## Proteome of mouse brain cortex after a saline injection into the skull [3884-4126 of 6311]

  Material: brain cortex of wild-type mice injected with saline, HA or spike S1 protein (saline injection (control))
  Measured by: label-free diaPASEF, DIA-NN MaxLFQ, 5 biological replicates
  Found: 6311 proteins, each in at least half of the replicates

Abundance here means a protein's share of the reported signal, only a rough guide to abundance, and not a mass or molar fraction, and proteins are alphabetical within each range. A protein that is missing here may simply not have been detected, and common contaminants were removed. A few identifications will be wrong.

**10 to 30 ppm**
  Abcb7, Iron-sulfur clusters transporter ABCB7, mitochondrial [Q61102]
  Acaca, Acetyl-CoA carboxylase 1 [Q5SWU9]
  Acacb, Acetyl-CoA carboxylase 2 [E9Q4Z2]
  Acsl4, Long-chain-fatty-acid--CoA ligase 4 [Q9QUJ7]
  Acy1, Aminoacylase-1 [Q99JW2]
  Adcy2, Adenylate cyclase type 2 [Q80TL1]
  Afg1l, AFG1-like ATPase [Q3V384]
  Aldh1a1, Aldehyde dehydrogenase 1A1 [P24549]
  Aldh3b1, Aldehyde dehydrogenase family 3 member B1 [Q80VQ0]
  Ankrd33b, Ankyrin repeat domain-containing protein 33B [Q3U0L2]
  Anxa1, Annexin A1 [P10107]
  Apeh, Acylamino-acid-releasing enzyme [Q8R146]
  Araf, Serine/threonine-protein kinase A-Raf [P04627]
  Asic1, Acid-sensing ion channel 1 [Q6NXK8]
  Atrn, Attractin [Q9WU60]
  Bace1, Beta-secretase 1 [P56818]
  Bax, Apoptosis regulator BAX [Q07813]
  Baz1b, Tyrosine-protein kinase BAZ1B [Q9Z277]
  Bcar1, Breast cancer anti-estrogen resistance protein 1 [Q61140]
  Bckdk, Branched-chain alpha-ketoacid dehydrogenase kinase [O55028]
  Brd8, Bromodomain-containing protein 8 [Q8R3B7]
  C1qtnf4, Complement C1q tumor necrosis factor-related protein 4 [Q8R066]
  Cacng2, Voltage-dependent calcium channel gamma-2 subunit [O88602]
  Cad, Multifunctional protein CAD [B2RQC6]
  Cbr4, 3-oxoacyl-[acyl-carrier-protein] reductase [Q91VT4]
  Ccdc149, Coiled-coil domain-containing 149 [F6V035]
  Ccdc32, Coiled-coil domain-containing protein 32 [Q8BS39]
  Cdc42ep2, Cdc42 effector protein 2 [Q8JZX9]
  Cdc42ep4, Cdc42 effector protein 4 [Q9JM96]
  Cdk17, Cyclin-dependent kinase 17 [Q8K0D0]
  Cdk5r1, Cyclin-dependent kinase 5 activator 1 [P61809]
  Cdr2l, Cerebellar degeneration-related protein 2-like [A2A6T1]
  Cetn3, Centrin-3 [O35648]
  Chga, Chromogranin-A [P26339]
  Chm, Rab proteins geranylgeranyltransferase component A 1 [Q9QXG2]
  Clcn6, H(+)/Cl(-) exchange transporter 6 [O35454]
  Clpb, Mitochondrial disaggregase [Q60649]
  Coq3, Ubiquinone biosynthesis O-methyltransferase, mitochondrial [Q8BMS4]
  Cox19, Cytochrome c oxidase assembly protein COX19 [Q8K0C8]
  Cpeb4, Cytoplasmic polyadenylation element-binding protein 4 [Q7TN98]
  Ctnnbl1, Beta-catenin-like protein 1 [Q9CWL8]
  Ctsz, Cathepsin Z [Q9WUU7]
  Cttnbp2nl, CTTNBP2 N-terminal-like protein [Q99LJ0]
  Cul2, Cullin-2 [Q9D4H8]
  Cux1, Homeobox protein cut-like 1 [P53564]
  Dap3, Small ribosomal subunit protein mS29 [Q9ER88]
  Dcun1d2, DCN1-like protein 2 [Q8BZJ7]
  Dgcr8, Microprocessor complex subunit DGCR8 [Q9EQM6]
  Dgkg, Diacylglycerol kinase gamma [Q91WG7]
  Dglucy, D-glutamate cyclase, mitochondrial [Q8BH86]
  Dhx30, ATP-dependent RNA helicase DHX30 [Q99PU8]
  Dmwd, Dystrophia myotonica WD repeat-containing protein [Q08274]
  Dnajb5, DnaJ homolog subfamily B member 5 [O89114]
  Dnajc2, DnaJ homolog subfamily C member 2 [P54103]
  Dnajc28, DnaJ homolog subfamily C member 28 [Q8VCE1]
  Dnal4, Dynein axonemal light chain 4 [Q9DCM4]
  Dock9, Dedicator of cytokinesis protein 9 [Q8BIK4]
  Dohh, Deoxyhypusine hydroxylase [Q99LN9]
  Dpp7, Dipeptidyl peptidase 2 [Q9ET22]
  Dpp8, Dipeptidyl peptidase 8 [Q80YA7]
  Drp2, Dystrophin-related protein 2 [Q05AA6]
  Elp5, Elongator complex protein 5 [Q99L85]
  Extl2, Exostosin-like 2 [Q9ES89]
  Fah, Fumarylacetoacetase [P35505]
  Fam114a2, Protein FAM114A2 [Q8VE88]
  Fam117b, Protein FAM117B [Q3U3E2]
  Fam185a, Protein FAM185A [Q7TPD2]
  Fam219a, Protein FAM219A [Q9D772]
  Fdxr, NADPH:adrenodoxin oxidoreductase, mitochondrial [Q61578]
  Fermt2, Fermitin family homolog 2 [Q8CIB5]
  Fgfr3, Fibroblast growth factor receptor 3 [Q61851]
  Flii, Protein flightless-1 homolog [Q9JJ28]
  Fmn1, Formin-1 [Q05860]
  Gaa, Lysosomal alpha-glucosidase [P70699]
  Garnl3, GTPase-activating Rap/Ran-GAP domain-like protein 3 [Q3V0G7]
  Gbf1, Golgi-specific brefeldin A-resistance guanine nucleotide exchange factor 1 [Q6DFZ1]
  Gnal, Guanine nucleotide-binding protein G(olf) subunit alpha [Q8CGK7]
  Golga1, Golgin subfamily A member 1 [Q9CW79]
  Gosr2, Golgi SNAP receptor complex member 2 [O35166]
  Gsdme, Gasdermin-E [Q9Z2D3]
  Gstz1, Maleylacetoacetate isomerase [Q9WVL0]
  Gtf2b, Transcription initiation factor IIB [P62915]
  Gyg1, Glycogenin-1 [Q9R062]
  Hap1, Huntingtin-associated protein 1 [O35668]
  Hapln3, Hyaluronan and proteoglycan link protein 3 [Q80WM5]
  Hid1, Protein HID1 [Q8R1F6]
  Hsd17b11, Estradiol 17-beta-dehydrogenase 11 [Q9EQ06]
  Hsd17b12, Very-long-chain 3-oxoacyl-CoA reductase [O70503]
  Hsdl2, Hydroxysteroid dehydrogenase-like protein 2 [Q2TPA8]
  Htra2, Serine protease HTRA2, mitochondrial [Q9JIY5]
  Iqgap1, Ras GTPase-activating-like protein IQGAP1 [Q9JKF1]
  Irf2bp2, Interferon regulatory factor 2-binding protein 2 [E9Q1P8]
  Irgm1, Immunity-related GTPase family M protein 1 [Q60766]
  Itgam, Integrin alpha-M [P05555]
  Itgb2, Integrin beta-2 [P11835]
  Itih3, Inter-alpha-trypsin inhibitor heavy chain H3 [Q61704]
  Kcna3, Potassium voltage-gated channel subfamily A member 3 [P16390]
  Kcnt1, Potassium channel subfamily T member 1 [Q6ZPR4]
  Kctd15, BTB/POZ domain-containing protein KCTD15 [Q8K0E1]
  Kidins220, Kinase D-interacting substrate 220 [E9Q9B7]
  Kirrel3, Kin of IRRE-like protein 3 [Q8BR86]
  Lamtor2, Ragulator complex protein LAMTOR2 [Q9JHS3]
  Lgi3, Leucine-rich repeat LGI family member 3 [Q8K406]
  Ly6c1, Lymphocyte antigen 6C1 [P0CW02]
  Macrod2, ADP-ribose glycohydrolase MACROD2 [Q3UYG8]
  Map2k2, Dual specificity mitogen-activated protein kinase kinase 2 [Q63932]
  Matn4, Matrilin-4 [O89029]
  Mbd2, Methyl-CpG-binding domain protein 2 [Q9Z2E1]
  Med10, Mediator of RNA polymerase II transcription subunit 10 [Q9CXU0]
  Med15, Mediator of RNA polymerase II transcription subunit 15 [Q924H2]
  Med30, Mediator of RNA polymerase II transcription subunit 30 [Q9CQI9]
  Metap1, Methionine aminopeptidase 1 [Q8BP48]
  Mfap3l, Microfibrillar-associated protein 3-like [Q9D3X9]
  Mib1, E3 ubiquitin-protein ligase MIB1 [Q80SY4]
  Mlst8, Target of rapamycin complex subunit LST8 [Q9DCJ1]
  Mms19, MMS19 nucleotide excision repair protein homolog [Q9D071]
  Mrpl9, Large ribosomal subunit protein bL9m [Q99N94]
  Mrps25, Small ribosomal subunit protein mS25 [Q9D125]
  Mtmr9, Myotubularin-related protein 9 [Q9Z2D0]
  Mtrf1, Peptide chain release factor 1, mitochondrial [Q8K126]
  Mycbp2, E3 ubiquitin-protein ligase MYCBP2 [Q7TPH6]
  Myg1, MYG1 exonuclease [Q9JK81]
  Naa15, N-alpha-acetyltransferase 15, NatA auxiliary subunit [Q80UM3]
  Nae1, NEDD8-activating enzyme E1 regulatory subunit [Q8VBW6]
  Nav3, Neuron navigator 3 [Q80TN7]
  Nell2, Protein kinase C-binding protein NELL2 [Q61220]
  Nme3, Nucleoside diphosphate kinase 3 [Q9WV85]
  Nol4, Nucleolar protein 4 [P60954]
  Nop2, 28S rRNA (cytosine-C(5))-methyltransferase [Q922K7]
  Ntng1, Netrin-G1 [Q8R4G0]
  Ntpcr, Cancer-related nucleoside-triphosphatase homolog [Q9CQA9]
  Nwd2, NACHT and WD repeat domain-containing protein 2 [Q6P5U7]
  Nyap2, Neuronal tyrosine-phosphorylated phosphoinositide-3-kinase adapter 2 [Q8BM65]
  Ogfr, Opioid growth factor receptor [Q99PG2]
  Ophn1, Oligophrenin-1 [Q99J31]
  Osbpl10, Oxysterol-binding protein-related protein 10 [S4R1M9]
  Osbpl3, Oxysterol-binding protein-related protein 3 [Q9DBS9]
  Ostf1, Osteoclast-stimulating factor 1 [Q62422]
  Pacs2, Phosphofurin acidic cluster sorting protein 2 [Q3V3Q7]
  Paf1, RNA polymerase II-associated factor 1 homolog [Q8K2T8]
  Palm3, Paralemmin-3 [A2TJV2]
  Pcdh17, Protocadherin 17 [E9PXF0]
  Pcdhb7, Protocadherin beta 9 [E9Q5G2]
  Pcnp, PEST proteolytic signal-containing nuclear protein [Q6P8I4]
  Pcsk1, Neuroendocrine convertase 1 [P63239]
  Phax, Phosphorylated adapter RNA export protein [Q9JJT9]
  Phf20l1, PHD finger protein 20-like protein 1 [Q8CCJ9]
  Phlpp1, PH domain leucine-rich repeat-containing protein phosphatase 1 [Q8CHE4]
  Pi4kb, Phosphatidylinositol 4-kinase beta [Q8BKC8]
  Pikfyve, 1-phosphatidylinositol 3-phosphate 5-kinase [Q9Z1T6]
  Pir, Pirin [Q9D711]
  Pitpnm3, Membrane-associated phosphatidylinositol transfer protein 3 [Q3UHE1]
  Pitrm1, Presequence protease, mitochondrial [Q8K411]
  Pja2, E3 ubiquitin-protein ligase Praja-2 [Q80U04]
  Plgrkt, Plasminogen receptor (KT) [Q9D3P8]
  Plxnc1, Plexin-C1 [Q9QZC2]
  Ppil4, Peptidyl-prolyl cis-trans isomerase-like 4 [Q9CXG3]
  Prmt8, Protein arginine N-methyltransferase 8 [Q6PAK3]
  Prom1, Prominin-1 [O54990]
  Prorsd1, Prolyl-tRNA synthetase associated domain-containing protein 1 [Q9D820]
  Prpf18, Pre-mRNA-splicing factor 18 [Q8BM39]
  Prpf3, U4/U6 small nuclear ribonucleoprotein Prp3 [Q922U1]
  Ptpn4, Tyrosine-protein phosphatase non-receptor type 4 [Q9WU22]
  Ptprt, Receptor-type tyrosine-protein phosphatase T [Q99M80]
  Ptrhd1, Putative peptidyl-tRNA hydrolase PTRHD1 [D3Z4S3]
  Q3TQI7, Splicing factor C9orf78 homolog
  Q8BZJ8, Uncharacterized protein C8orf34 homolog
  Qrich1, Transcriptional regulator QRICH1 [Q3UA37]
  Ranbp6, Ran-binding protein 6 [Q8BIV3]
  Rbp1, Retinol-binding protein 1 [Q00915]
  Rgs10, Regulator of G-protein signaling 10 [Q9CQE5]
  Rnf7, RING-box protein 2 [Q9WTZ1]
  Rpap3, RNA polymerase II-associated protein 3 [Q9D706]
  Rpl28, Large ribosomal subunit protein eL28 [P41105]
  Rtn4ip1, NAD(P)H oxidoreductase RTN4IP1, mitochondrial [Q924D0]
  Rufy2, RUN and FYVE domain-containing protein 2 [Q8R4C2]
  S100a11, Protein S100-A11 [P50543]
  S100a4, Protein S100-A4 [P07091]
  Samd14, Sterile alpha motif domain-containing protein 14 [Q8K070]
  Sap30bp, SAP30-binding protein [Q02614]
  Scaper, S phase cyclin A-associated protein in the ER [F8VQ70]
  Scpep1, Retinoid-inducible serine carboxypeptidase [Q920A5]
  Sdc2, Syndecan-2 [P43407]
  Sdhd, Succinate dehydrogenase [ubiquinone] cytochrome b small subunit, mitochondrial [Q9CXV1]
  Sec62, Translocation protein SEC62 [Q8BU14]
  Sema4d, Semaphorin-4D [O09126]
  Serpina1b, Alpha-1-antitrypsin 1-2 [P22599]
  Serpinh1, Serpin H1 [P19324]
  Sh3rf1, E3 ubiquitin-protein ligase SH3RF1 [Q69ZI1]
  Sipa1l2, Signal-induced proliferation-associated 1-like protein 2 [Q80TE4]
  Sipa1l3, Signal-induced proliferation-associated 1-like protein 3 [G3X9J0]
  Slc20a1, Sodium-dependent phosphate transporter 1 [Q61609]
  Slc22a23, Solute carrier family 22 member 23 [Q3UHH2]
  Slc25a1, Tricarboxylate transport protein, mitochondrial [Q8JZU2]
  Slc25a17, Peroxisomal membrane protein PMP34 [O70579]
  Slc7a14, Solute carrier family 7 member 14 [Q8BXR1]
  Slc9a7, Sodium/hydrogen exchanger 7 [Q8BLV3]
  Slitrk5, SLIT and NTRK-like protein 5 [Q810B7]
  Smarca5, SWI/SNF-related matrix-associated actin-dependent regulator of chromatin subfamily A member 5 [Q91ZW3]
  Smarcd1, SWI/SNF-related matrix-associated actin-dependent regulator of chromatin subfamily D member 1 [Q61466]
  Snn, Stannin [P61807]
  Snrpc, U1 small nuclear ribonucleoprotein C [Q62241]
  Snx19, Sorting nexin-19 [Q6P4T1]
  Sord, Sorbitol dehydrogenase [Q64442]
  Sos1, Son of sevenless homolog 1 [Q62245]
  Sp100, Nuclear autoantigen Sp-100 [O35892]
  Spast, Spastin [Q9QYY8]
  Spata2, Spermatogenesis-associated protein 2 [Q8K004]
  Spin1, Spindlin-1 [Q61142]
  Sybu, Syntabulin [Q8BHS8]
  Tagln, Transgelin [P37804]
  Tha1, L-threonine aldolase [Q6XPS7]
  Them6, Protein THEM6 [Q80ZW2]
  Thoc1, THO complex subunit 1 [Q8R3N6]
  Thoc3, THO complex subunit 3 [Q8VE80]
  Thoc7, THO complex subunit 7 homolog [Q7TMY4]
  Thtpa, Thiamine-triphosphatase [Q8JZL3]
  Thumpd1, THUMP domain-containing protein 1 [Q99J36]
  Tinagl1, Tubulointerstitial nephritis antigen-like [Q99JR5]
  Tnrc6c, Trinucleotide repeat-containing gene 6C protein [Q3UHC0]
  Tomm6, Mitochondrial import receptor subunit TOM6 homolog [Q9CQN3]
  Triap1, TP53-regulated inhibitor of apoptosis 1 [Q9D8Z2]
  Tsn, Translin [Q62348]
  Ttl, Tubulin--tyrosine ligase [P38585]
  Ube2q1, Ubiquitin-conjugating enzyme E2 Q1 [Q7TSS2]
  Ube3c, Ubiquitin-protein ligase E3C [Q80U95]
  Ubp1, Upstream-binding protein 1 [Q811S7]
  Uck1, Uridine-cytidine kinase 1 [P52623]
  Upf2, Regulator of nonsense transcripts 2 [A2AT37]
  Upf3b, UPF3 regulator of nonsense transcripts homolog B (yeast) [Q3ULL6]
  Uros, Uroporphyrinogen-III synthase [P51163]
  Usf2, Upstream stimulatory factor 2 [Q64705]
  Vac14, Protein VAC14 homolog [Q80WQ2]
  Vkorc1l1, Vitamin K epoxide reductase complex subunit 1-like protein 1 [Q6TEK5]
  Wnk3, Serine/threonine-protein kinase WNK3 [Q80XP9]
  Xrn1, 5'-3' exoribonuclease 1 [P97789]
  Zbtb7a, Zinc finger and BTB domain-containing protein 7A [O88939]
  Zc3h11a, Zinc finger CCCH domain-containing protein 11A [Q6NZF1]
  Zc3h13, Zinc finger CCCH domain-containing protein 13 [E9Q784]
  Zcchc8, Zinc finger CCHC domain-containing protein 8 [Q9CYA6]
  Zdhhc5, Palmitoyltransferase ZDHHC5 [Q8VDZ4]
  Zkscan16, Zinc finger with KRAB and SCAN domains 16 [A2ALW2]
  Znf512, Zinc finger protein 512 [Q69Z99]